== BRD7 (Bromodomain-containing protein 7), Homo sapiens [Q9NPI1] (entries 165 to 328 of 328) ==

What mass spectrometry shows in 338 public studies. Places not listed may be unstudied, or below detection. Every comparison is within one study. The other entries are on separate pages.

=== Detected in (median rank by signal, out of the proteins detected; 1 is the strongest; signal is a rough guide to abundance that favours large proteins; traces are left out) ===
HT-1080 cells — #4600 of 8200 (1 study)
pericytes (Homo sapiens with Human immunodeficiency virus 1 with Severe acute respiratory syndrome coronavirus 2) — #4100 of 6500 (1 study)
giant cell tumor of bone cells — #4300 of 7000 (1 study)
A375 cells — #4200 of 6400 (6 studies, 3500 to 5600)
iPSC-derived midbrain progenitor cells — #4200 of 6700 (1 study)
peripheral blood leukemia cells — #3900 of 5500 (1 study)
1BR3-hTERT cells — #4500 of 7400 (1 study)
SIG-M5 cells — #4000 of 5800 (1 study)
293T cells (Homo sapiens with Severe acute respiratory syndrome coronavirus 2) — #4500 of 7600 (1 study)
U1 cells (Homo sapiens with Human immunodeficiency virus 1) — #4200 of 6400 (1 study)
HepG2 cells — #4600 of 7800 (9 studies, middle half 4400 to 5000)
KG-1 cells — #4100 of 6000 (1 study)
mesenchymal stem cells — #4400 of 7200 (2 studies, 4300 to 4500)
HaCaT cells — #4800 of 8400 (3 studies, 3300 to 4900)
THP-1 macrophages (Homo sapiens with Vaccinia virus) — #4500 of 7200 (1 study)
ME-1 cells — #4000 of 5800 (1 study)
colon organoids — #4400 of 6800 (1 study)
OCI-AML5 cells — #4100 of 5900 (1 study)
osteosarcoma cells — #4500 of 7100 (1 study)
293T cells — #4600 of 7600 (1 study)
SW480 cells — #4800 of 8200 (4 studies, 4100 to 5900)
GAMG cells — #4500 of 7000 (2 studies, 4200 to 4700)
IMR-90 cells — #4800 of 8100 (1 study)
gastric cancer cell lines — #4600 of 7500 (1 study)
Mono-Mac-6 cells — #4200 of 6000 (1 study)
pericytes — #4400 of 6500 (1 study)
MDA-MB-231 cells — #4700 of 7300 (8 studies, middle half 3100 to 5200)
THP-1 macrophages — #4700 of 7100 (1 study)
OV81.2 cells — #4800 of 7200 (1 study)
LNCaP AI cells — #4700 of 6700 (1 study)
HFFF-TERT fibroblasts (Homo sapiens with human cytomegalovirus) — #4900 of 7300 (1 study)
bone marrow mesenchymal stem cells — #4900 of 7100 (1 study)
cultured breast cell line — #4800 of 6900 (1 study)
SK-MEL-147 cells — #5200 of 8000 (1 study)
induced neurons — #5100 of 7600 (3 studies, 2200 to 6000)
BT-549 cells — #4900 of 7000 (1 study)
head and neck squamous cell carcinoma tumor — #5600 of 9200 (1 study)
kidney tubular epithelial cells — #5600 of 9200 (1 study)
NCI-H1568 cells — #5000 of 7200 (1 study)
MEG-01 cells — #5100 of 7400 (1 study)
LM2 cells — #5100 of 7400 (1 study)
HEK293 Flp-In cells — #5400 of 8400 (1 study)
NCI-H660 cells — #5800 of 9500 (1 study)
valve interstitial cells — #5200 of 7600 (1 study)
DLD-1 cells — #5900 of 9300 (2 studies, 5600 to 6200)
glioblastoma cells — #5800 of 8700 (2 studies, 5000 to 6700)
trophectoderm-like cells — #5800 of 8600 (1 study)
PANC-1 cells — #5800 of 8400 (1 study)
iPSC-derived dopaminergic neurons — #6000 of 8800 (1 study)
colorectal tumor — #6900 of 10000 (1 study)

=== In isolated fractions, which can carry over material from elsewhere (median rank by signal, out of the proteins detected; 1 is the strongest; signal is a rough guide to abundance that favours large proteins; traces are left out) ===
Huh7 cells, nucleus — #710 of 4200 (1 study)
RPE1 cells, chromatin — #930 of 4600 (1 study)
HEK293 cells, chromatin — #960 of 4500 (1 study)

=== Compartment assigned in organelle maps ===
nucleus — NCI-H1568 cells, NCI-H1975 cells, NCI-H2009 cells, iNeurons
chromatin — U2OS cells, THP-1 cells

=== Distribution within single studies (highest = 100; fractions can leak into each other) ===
haematopoietic and lymphoid cancer cell lines 100, bone cancer cell lines 98, esophagus cancer cell lines 93, endometrium cancer cell lines 76, down to thyroid cancer cells 35
CAL-51 cells 100, MCF7 cells 90, T47D cells 82, SUM149PT cells 73, down to HCC38 cells 56
embryoid bodies 100, induced pluripotent stem cells 62, foreskin fibroblasts 25
embryoid bodies 100, embryonic stem cells 82, foreskin fibroblasts 48
induced pluripotent stem cells 100, iPSC-derived endothelial cells 12, HUVEC 11
SW1990 cells 100, MIA PaCa-2 cells 76, HPAC cells 50, Panc 10.05 cells 33, down to PANC-1 cells 8
fractions of neural stem cells: nucleus 100, cytosol 35, whole 31

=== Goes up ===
PTGES3 CRISPRi knockdown vs control sgRNA [human 22Rv1 prostate cancer cells expressing CRISPRi]: 2x (n=3)
bleomycin (60 ug/mL, 72 h) vs DMSO control [human A549 lung adenocarcinoma cells]: 2.7x (n=5)
embryoid bodies vs iPSCs [embryoid bodies differentiated from human hi12 iPSCs vs human hi12 induced pluripotent stem cells]: 1.6x (n=3)
cPDS vs untreated [human HEK293T cells]: 1.8x (n=5)
iPSC 201B7 vs parental dermal fibroblasts [human induced pluripotent stem cells 201B7 vs human dermal fibroblasts HDF1388 in culture]: 8.2x (n=3)
10-fold excess cysteine vs complete medium (24 h) [human K562 cells]: 1.6x (n=4)
LNCaP prostate cancer cells vs benign RWPE-1 cells, both in MEM [human LNCaP prostate cancer cells vs human RWPE-1 benign prostate epithelial cells]: 1.8x (n=3)
48 h after enzymatic dissociation vs undissociated monolayer [human induced pluripotent stem cell-derived retinal pigment epithelium monolayers]: 1.4x (n=3)
MVA infection (12 h) vs mock-infected (12 h) [PMA-differentiated human THP-1 macrophages]: 1.3x (n=2)

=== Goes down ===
influenza A virus infection (18 h) vs mock [human A549 cells]: 1.5x (n=3)
doxycycline-induced EWSR1-FLI1 knockdown vs untreated [human A673 Ewing sarcoma cells with doxycycline-inducible EWSR1-FLI1 shRNA]: 1.9x (n=3)
day 120 vs day 0 of differentiation [human cerebral organoids derived from stem cells]: 1.6x (n=4)
cortical organoids (IDMA medium) vs undifferentiated iPSCs [10-week cortical organoids differentiated from human induced pluripotent stem cells vs human induced pluripotent stem cells (UCLiOO017-A-1 line)]: 12x (n=3)
orthochromatic stage vs polychromatophilic stage [FACS-sorted erythroid cells from in vitro differentiation of human CD34+ hematopoietic stem and progenitor cells]: 1.5x (n=4)
5 µM FRB44 vs untreated [patient-derived GNS166 glioma stem cells cultured as adherent neural stem cell cultures]: 2.7x (n=4)
5 µM FRB56 vs untreated [patient-derived GNS166 glioma stem cells cultured as adherent neural stem cell cultures]: 2.4x (n=4)
YRDC knockdown vs control knockdown, both in high threonine medium [human GSC456 glioblastoma stem cells]: 1.4x (n=4)
hypoxia (1% O2, 1 week) vs normoxia (21% O2) [human HEK293 wild-type cells]: 1.7x (n=3)
cysteine-free medium vs complete medium (24 h) [human HEK293T cells]: 1.7x (n=4)
replicative senescent vs proliferative [NP-40-insoluble fraction of human IMR90 lung fibroblasts]: 1.5x (n=4)
replicative senescent vs proliferative, both ATP-supplemented [NP-40-insoluble fraction of human IMR90 lung fibroblasts]: 1.5x (n=4)
serum starvation (0.01% FBS, 1 day) vs complete medium [proliferative early-passage human IMR90 lung fibroblasts]: 1.9x (n=3)
day 1 vs day 0 of neuronal differentiation [H9 human embryonic stem cells differentiating into induced neurons by NGN2 induction]: 1.4x (n=2)
day 2 vs day 0 of neuronal differentiation [H9 human embryonic stem cells differentiating into induced neurons by NGN2 induction]: 1.7x (n=2)
day 4 vs day 0 of neuronal differentiation [H9 human embryonic stem cells differentiating into induced neurons by NGN2 induction]: 1.4x (n=2)
day 6 vs day 0 of neuronal differentiation [H9 human embryonic stem cells differentiating into induced neurons by NGN2 induction]: 1.4x (n=2); this study has 3 more such comparisons
day 7 of neuronal induction vs undifferentiated iPSCs [human iPSC-derived cells carrying doxycycline-inducible NGN2, cultured feeder-free]: 1.9x (n=3)
day 14 of neuronal induction vs undifferentiated iPSCs [human iPSC-derived cells carrying doxycycline-inducible NGN2, cultured feeder-free]: 1.9x (n=3)
day 60 vs day 5 of maturation, cTnC D65A mutant [human iPSC-derived cardiomyocytes]: 5.9x (n=3)
iPSC-derived endothelial cells (day 21) vs undifferentiated iPSCs [human iPSC-derived endothelial cells vs human induced pluripotent stem cells]: 7.2x (n=3)
day 17 of differentiation vs day 0 [human induced pluripotent stem cells differentiated into keratinocytes in culture]: 1.6x (n=5)
day 10 of neuronal differentiation vs undifferentiated iPSCs [human KOLF2.1J iPSCs differentiated into neurons in culture]: 2x (n=5)
day 14 of neuronal differentiation vs undifferentiated iPSCs [human KOLF2.1J iPSCs differentiated into neurons in culture]: 2.7x (n=5)
day 21 of neuronal differentiation vs undifferentiated iPSCs [human KOLF2.1J iPSCs differentiated into neurons in culture]: 3.1x (n=5)
day 28 of neuronal differentiation vs undifferentiated iPSCs [human KOLF2.1J iPSCs differentiated into neurons in culture]: 3.6x (n=5)
day 4 of differentiation vs day 0 iPSCs [human Ff-I01 iPSCs differentiated into hepatocyte-like cells in 2D culture]: 1.9x (n=2)
day 13 of differentiation vs day 0 iPSCs [human Ff-I01 iPSCs differentiated into hepatocyte-like cells in 2D culture]: 1.9x (n=3)
day 17 of differentiation vs day 0 iPSCs [human Ff-I01 iPSCs differentiated into hepatocyte-like cells in 2D culture]: 2.8x (n=2)
day 21 of differentiation vs day 0 iPSCs [human Ff-I01 iPSCs differentiated into hepatocyte-like cells in 2D culture]: 3.2x (n=3)
apical-out suspension culture vs Matrigel culture, both in differentiation medium for 6 days [human jejunal enteroids derived from adult stem cells]: 4x (n=4)
TGF-β1 (10 days) vs untreated [human MCF10A cells]: 1.4x (n=2)
STARD7 shRNA knockdown vs control shRNA [human MCF7 breast cancer cells]: 2x (n=3)
palbociclib (7 days) vs DMSO, in serum-containing medium [human MDA-MB-231 breast cancer cells]: 1.5x (n=2)
palbociclib (7 days) vs DMSO, serum-free medium for the last 24 h [human MDA-MB-231 breast cancer cells]: 1.6x (n=3)
radioresistant vs parental (radiosensitive) [human MDA-MB-231 triple-negative breast cancer cells]: 3.6x (n=3)
day 59 duct-like organoids vs day 13 pancreatic progenitors [pancreatic cells differentiated in vitro from human embryonic stem cell line HUES8]: 1.8x (n=3)
PC3 prostate cancer cells vs benign RWPE-1 cells, both in MEM [human PC3 prostate cancer cells vs human RWPE-1 benign prostate epithelial cells]: 1.5x (n=3)
day 8 vs day 0 of neuronal induction, 2D culture [human ReNcell neural stem cells differentiated into neurons]: 1.5x (n=2)
day 18 vs day 0 of neuronal induction, 2D culture [human ReNcell neural stem cells differentiated into neurons]: 1.8x (n=2)
day 90 vs day 60 [intact dorsal forebrain-enriched telencephalic organoids grown from human H9 embryonic stem cells]: 1.4x (n=3)
32 °C vs 37 °C in CPSF6 knockdown cells [human U-2 OS osteosarcoma cells]: quantified only in CPSF6 KD 37 °C (n=4)
aging vs control [human WI-38 fibroblast cells]: 3x

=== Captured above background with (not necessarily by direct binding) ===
TMEM98-BirA* pull-down vs BirA* alone [streptavidin pull-downs of biotinylated proteins from human ARPE-19 cells stably expressing BirA* fusions]: 2.1x (n=3)
PU.1-BirA vs NLS-BirA [BirA fusion streptavidin pull-downs from human CTV-1 cells]: 4.2x (n=3)
XIST RNA FISH+ labeling vs control [streptavidin pull-downs of biotinylated proteins from fixed human cultured cells]: quantified only in XIST FISH+ (n=3)
BirA*-GR pull-down vs BirA* alone, both with dexamethasone [BioID streptavidin pull-downs of BirA*-GR from human Flp-In T-REx 293 cells vs streptavidin pull-downs of BirA* control from human Flp-In T-REx 293 cells]: quantified only in GR Dex (n=2)
anti-BCL7A pull-down vs IgG pull-down, cells with wild-type BCL7A [pull-downs from human HBL-1 DLBCL cells]: 190x (n=2)
full-length RNPS1-TurboID vs NLS-TurboID control [streptavidin pull-downs of biotinylated proteins from human HEK293 Flp-In T-REx cells expressing FLAG-TurboID constructs]: 3.1x (n=4)
full-length RNPS1-UltraID vs NLS-UltraID control [streptavidin pull-downs of biotinylated proteins from human HEK293 Flp-In T-REx cells expressing Myc-UltraID constructs]: quantified only in RNPS1 full-length (n=4)
KAT6A wild-type pull-down vs GFP alone [anti-FLAG pull-downs from human HEK293 cells stably expressing FLAG-HA-tagged proteins]: 5.6x (n=2)
KAT6A WH1 KQ-AA mutant pull-down vs GFP alone [anti-FLAG pull-downs from human HEK293 cells stably expressing FLAG-HA-tagged proteins]: 5.2x (n=3)
BRG1 immunoprecipitation vs IgG control [nuclear extracts of human embryonic stem cell-derived retinal pigmented epithelium (hES-RPE) cells]: quantified only in BRG1 IP (n=3)
anti-DCAF1 pull-down vs IgG pull-down, VPR08 (150)-treated cells [immunoprecipitates from human JJN3 myeloma cells]: 2.5x (n=3)
anti-DCAF1 pull-down vs IgG pull-down, VPR08 (300)-treated cells [immunoprecipitates from human JJN3 myeloma cells]: 2.3x (n=3)
anti-BAF155 pull-down vs rabbit IgG control [co-immunoprecipitations from nuclear fractions of human NCI-H660 cells]: quantified only in BAF155 H660 (n=3)
SMARCA4 (BRG1) pull-down vs IgG control [anti-IgG pull-downs from human NL20 bronchial epithelial cells]: quantified only in SMARCA4 IP (n=2)
anti-ORF1p pull-down vs mouse IgG pull-down [pull-downs from Krukenberg carcinoma tumor tissue (ovary) of a patient, second affinity capture set with RNasin]: quantified only in anti-ORF1p (n=3)
SUMO2/3 pull-down vs IgG control pull-down, vehicle-treated [RIME chromatin pull-downs from human VCaP cells]: quantified only in SUMO DMSO vehicle (n=3)

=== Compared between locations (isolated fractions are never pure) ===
nucleus vs cytosol, resting cells [Homo sapiens CD4+ T cells]: 7.1x higher (n=3)
nucleus vs cytoplasm in mock-infected cells [Homo sapiens cultured cells]: quantified only in mock nucleus (n=4)
fibroblasts vs iPSCs [Homo sapiens]: 2.5x lower (n=3)
foreskin fibroblasts vs H9 embryonic stem cells [Homo sapiens]: 1.7x lower (n=3)
foreskin fibroblasts vs HS980 embryonic stem cells [Homo sapiens]: 1.6x lower (n=3)
nuclear vs cytoplasmic fraction, mock-infected [Homo sapiens foreskin fibroblasts]: quantified only in Nucleus mock (n=3)
microsomes vs cell lysate [human HEK293T cells expressing cleavable epitope-tagged SEC61b]: 1.5x higher (n=3)
HUVECs vs iPSCs [Homo sapiens]: 8.2x lower (n=3)
nucleus vs whole cell input [human neural stem cells]: 3.1x higher (n=4)
nucleus vs cytosol [human neural stem cells]: 2.9x higher (n=4)

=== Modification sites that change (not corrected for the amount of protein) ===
K299 acetylation (Q9NPI1): MS-275 (3 µM, 24 h) vs untreated [human HAP1 cells]: 1.6x lower (n=3)
K328 acetylation (Q9NPI1): HDAC2 knockout with catalytically inactive HDAC2 vs wild type [human HAP1 cells]: 1.9x higher (n=3)
K389 acetylation (Q9NPI1): MS-275 (3 µM, 24 h) vs untreated [human HAP1 cells]: 1.4x lower (n=3)
K71 acetylation (Q9NPI1): MS-275 (3 µM, 24 h) vs untreated [human HAP1 cells]: 1.6x lower (n=3)
S279 phosphorylation (Q9NPI1): MRTX1257 (24 h) vs DMSO [human NCI-H358 lung cancer cells]: 1.3x higher (n=4)
S279 phosphorylation (Q9NPI1): MRTX1257 (72 h) vs DMSO [human NCI-H358 lung cancer cells]: 1.3x lower (n=4)
S279 phosphorylation (Q9NPI1): Salmonella infection (2 h) vs uninfected [human HCT116 cells]: 1.6x higher (n=3)
S279 phosphorylation (Q9NPI1): cisplatin for 24 h vs untreated, V5 control cells [human OVCAR5 ovarian cancer cells]: 2.7x higher (n=4)
S279 phosphorylation (Q9NPI1): vvDD-IL2 vaccinia virus infection vs mock [human PANC-1 pancreatic carcinoma cells]: 1.6x higher (n=4)
S279 phosphorylation (Q9NPI1): DYRK1B-SFB overexpression (doxycycline, 36 h) vs DYRK1B control line [human RPE1 epithelial cells]: 1.6x higher (n=2)
S279 phosphorylation (Q9NPI1): 2 µM rosiglitazone vs solvent control [differentiated human SGBS adipocytes at day 12]: 1.6x higher (n=4)
S289 phosphorylation (Q9NPI1): orthochromatic stage vs polychromatophilic stage [FACS-sorted erythroid cells from in vitro differentiation of human CD34+ hematopoietic stem and progenitor cells]: 5.8x lower (n=4)
S289 phosphorylation (Q9NPI1): MRTX1257 (24 h) vs DMSO [human NCI-H358 lung cancer cells]: 2.7x lower (n=4)
S289 phosphorylation (Q9NPI1): MRTX1257 (24 h) vs DMSO [human MIA PaCa-2 pancreatic cancer cells]: 2.1x lower (n=4)
S289 phosphorylation (Q9NPI1): vvDD-IL2 vaccinia virus infection vs mock [human PANC-1 pancreatic carcinoma cells]: 1.4x lower (n=4)
S289 phosphorylation (Q9NPI1): copanlisib (24 h) vs vehicle control (24 h) [human pancreatic ductal adenocarcinoma cells]: 2.5x lower (n=3)
S289 phosphorylation (Q9NPI1): copanlisib plus subasumstat (24 h) vs vehicle control (24 h) [human pancreatic ductal adenocarcinoma cells]: 2.4x lower (n=3)
S289 phosphorylation (Q9NPI1): 4 days vs 0 min of differentiation [human pluripotent stem cells differentiating into cerebral organoids]: 1.4x lower (n=4)
S289 phosphorylation (Q9NPI1): 8 days vs 0 min of differentiation [human pluripotent stem cells differentiating into cerebral organoids]: 1.6x lower (n=4)
S289 phosphorylation (Q9NPI1): LB-100 (4 µM, 12 h) vs untreated [human SW-480 colorectal adenocarcinoma cells]: 2.3x lower (n=4)
S621 phosphorylation (Q9NPI1): SCF (30 min) vs untreated [human skin-derived mast cells cultured from skin]: 2.7x higher (n=3)
S621 phosphorylation (Q9NPI1): SCF (30 min) vs untreated [human skin-derived mast cells cultured from foreskin tissue]: 2.7x higher (n=3)
S621 phosphorylation (Q9NPI1): 4 days vs 0 min of differentiation [human pluripotent stem cells differentiating into cerebral organoids]: 1.9x higher (n=4)
S621 phosphorylation (Q9NPI1): 8 days vs 0 min of differentiation [human pluripotent stem cells differentiating into cerebral organoids]: 2x higher (n=4)